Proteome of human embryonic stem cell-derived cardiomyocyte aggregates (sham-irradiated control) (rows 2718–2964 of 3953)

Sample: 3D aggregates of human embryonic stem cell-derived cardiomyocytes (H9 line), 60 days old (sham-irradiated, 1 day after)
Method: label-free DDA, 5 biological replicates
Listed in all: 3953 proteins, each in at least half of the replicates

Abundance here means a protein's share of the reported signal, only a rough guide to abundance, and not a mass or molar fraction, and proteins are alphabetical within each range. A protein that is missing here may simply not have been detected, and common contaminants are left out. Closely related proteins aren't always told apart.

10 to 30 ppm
AAK1 [Q2M2I8]
AARSD1 [Q9BTE6]
ABCB7 [O75027]
ABCF3 [Q9NUQ8]
ACAP2 [Q15057]
ACOT7 [O00154]
ACSS3 [Q9H6R3]
ADGRL2 [O95490]
ADPGK [Q9BRR6]
AKAP8 [O43823]
AKT1 [P31749]
AKT2 [P31751]
ALKBH5 [Q6P6C2]
ANKMY2 [Q8IV38]
ANO6 [Q4KMQ2]
AQP1 [P29972]
ARFGAP1 [Q8N6T3]
ARFIP1 [P53367]
ARHGAP17 [Q68EM7]
ARHGAP18 [Q8N392]
ARID1A [O14497]
ARMC10 [Q8N2F6]
ARMCX1 [Q9P291]
ARRB1 [P49407]
ATP1A3 [P13637]
ATP6V1D [Q9Y5K8]
ATP6V1G1 [O75348]
ATRX [P46100]
B2M [P61769]
BET1 [O15155]
C8orf82 [Q6P1X6]
CA9 [Q16790]
CAV2 [P51636]
CAVIN4 [Q5BKX8]
CCNY [Q8ND76]
CDC73 [Q6P1J9]
CEP170 [Q5SW79]
CERS2 [Q96G23]
CGGBP1 [Q9UFW8]
CHMP1A [Q9HD42]
CHMP2A [O43633]
CIAO1 [O76071]
CLPTM1 [O96005]
CNOT9 [Q92600]
COL4A1 [P02462]
COL4A2 [P08572]
COL5A2 [P05997]
COMMD9 [Q9P000]
COQ8A [Q8NI60]
CORO7 [P57737]
CPSF2 [Q9P2I0]
CRB2 [Q5IJ48]
CUL7 [Q14999]
CYGB [Q8WWM9]
DCAF6 [Q58WW2]
DERA [Q9Y315]
DIS3 [Q9Y2L1]
DKK3 [Q9UBP4]
DLG3 [Q92796]
DNAJB6 [O75190]
DTD1 [Q8TEA8]
DYNLT1 [P63172]
ELMOD2 [Q8IZ81]
ELP3 [Q9H9T3]
ENAH [Q8N8S7]
EPB41L1 [Q9H4G0]
EPS15 [P42566]
ERGIC3 [Q9Y282]
ERI3 [O43414]
ERLIN1 [O75477]
F11R [Q9Y624]
FABP4 [P15090]
FAM120B [Q96EK7]
FHOD3 [Q2V2M9]
FOXRED1 [Q96CU9]
FUCA2 [Q9BTY2]
GAP43 [P17677]
GATAD2B [Q8WXI9]
GCLC [P48506]
GHITM [Q9H3K2]
GID8 [Q9NWU2]
GNAI1 [P63096]
GNB4 [Q9HAV0]
HAT1 [O14929]
HAX1 [O00165]
HBS1L [Q9Y450]
HCCS [P53701]
HEXIM1 [O94992]
HIGD2A [Q9BW72]
HMGA2 [P52926]
HSPA2 [P54652]
HSPA4L [O95757]
HSPB8 [Q9UJY1]
IFT25 [Q9Y547]
IGSF8 [Q969P0]
IK [Q13123]
INTS3 [Q68E01]
ITGB1BP2 [Q9UKP3]
ITGB5 [P18084]
ITSN1 [Q15811]
JAGN1 [Q8N5M9]
KDELR1 [P24390]
LACTB [P83111]
LAMTOR3 [Q9UHA4]
LAS1L [Q9Y4W2]
LEMD3 [Q9Y2U8]
LRP2 [P98164]
LRRFIP1 [Q32MZ4]
LSM1 [O15116]
LSM12 [Q3MHD2]
LSM7 [Q9UK45]
MAIP1 [Q8WWC4]
MCFD2 [Q8NI22]
METTL3 [Q86U44]
MFF [Q9GZY8]
MLYCD [O95822]
MRPL1 [Q9BYD6]
MRPL19 [P49406]
MRPL4 [Q9BYD3]
MRPS17 [Q9Y2R5]
MRPS23 [Q9Y3D9]
MRPS34 [P82930]
MTA1 [Q13330]
MTFP1 [Q9UDX5]
MTFR1L [Q9H019]
MVK [Q03426]
MXRA5 [Q9NR99]
NAA25 [Q14CX7]
NAV1 [Q8NEY1]
NDUFA2 [O43678]
NEO1 [Q92859]
NFIA [Q12857]
NOL3 [O60936]
NRDC [O43847]
NTMT1 [Q9BV86]
NUDT19 [A8MXV4]
NUDT9 [Q9BW91]
NUP107 [P57740]
NUP188 [Q5SRE5]
OCIAD2 [Q56VL3]
OCRL [Q01968]
OGT [O15294]
OSBPL8 [Q9BZF1]
OSGEP [Q9NPF4]
PALD1 [Q9ULE6]
PALM [O75781]
PAMR1 [Q6UXH9]
PAPPA [Q13219]
PAWR [Q96IZ0]
PAXX [Q9BUH6]
PCID2 [Q5JVF3]
PDXDC1 [Q6P996]
PEX14 [O75381]
PEX19 [P40855]
PFDN5 [Q99471]
PHKA2 [P46019]
PHKB [Q93100]
PIGS [Q96S52]
PIGU [Q9H490]
PIN4 [Q9Y237]
PIP4K2C [Q8TBX8]
PLCL2 [Q9UPR0]
PM20D2 [Q8IYS1]
POFUT2 [Q9Y2G5]
POLDIP2 [Q9Y2S7]
PPP1R14B [Q96C90]
PPP1R1A [Q13522]
PPP1R21 [Q6ZMI0]
PPP2R5E [Q16537]
PPP4C [P60510]
PPP4R1 [Q8TF05]
PPP4R2 [Q9NY27]
PPWD1 [Q96BP3]
PRG4 [Q92954]
PRKACB [P22694]
PRPF38A [Q8NAV1]
PSMB8 [P28062]
PTDSS1 [P48651]
PTGR2 [Q8N8N7]
PTPRF [P10586]
RAB23 [Q9ULC3]
RAB24 [Q969Q5]
RAE1 [P78406]
RALB [P11234]
RAVER1 [Q8IY67]
RBM15 [Q96T37]
RBM42 [Q9BTD8]
REPS1 [Q96D71]
RNF214 [Q8ND24]
ROR2 [Q01974]
RPF2 [Q9H7B2]
RRAGA [Q7L523]
S100A9 [P06702]
SDR39U1 [Q9NRG7]
SETD3 [Q86TU7]
SF3B6 [Q9Y3B4]
SFN [P31947]
SGPL1 [O95470]
SLC2A4 [P14672]
SLC35A4 [L0R6Q1]
SLC39A7 [Q92504]
SMARCD3 [Q6STE5]
SORT1 [Q99523]
SPHKAP [Q2M3C7]
SPOCK2 [Q92563]
SRGAP2 [O75044]
SRSF9 [Q13242]
STAG2 [Q8N3U4]
STAT2 [P52630]
STAU2 [Q9NUL3]
STX18 [Q9P2W9]
STX4 [Q12846]
STXBP2 [Q15833]
SUN1 [O94901]
SUOX [P51687]
SYMPK [Q92797]
TBC1D4 [O60343]
TBCEL [Q5QJ74]
TFCP2 [Q12800]
THAP4 [Q8WY91]
THBS2 [P35442]
TIA1 [P31483]
TIMMDC1 [Q9NPL8]
TMED3 [Q9Y3Q3]
TMEM33 [P57088]
TMEM87A [Q8NBN3]
TMLHE [Q9NVH6]
TP53RK [Q96S44]
TRA2A [Q13595]
TRIOBP [Q9H2D6]
TTC1 [Q99614]
TXNIP [Q9H3M7]
UAP1 [Q16222]
UBE2A [P49459]
UBE2D1 [P51668]
UBE2G1 [P62253]
UBQLN1 [Q9UMX0]
UBXN7 [O94888]
UMPS [P11172]
USP24 [Q9UPU5]
VASN [Q6EMK4]
VPS13C [Q709C8]
WDFY1 [Q8IWB7]
WDR45B [Q5MNZ6]
YY1 [P25490]
ZC3H15 [Q8WU90]
ZC3HAV1 [Q7Z2W4]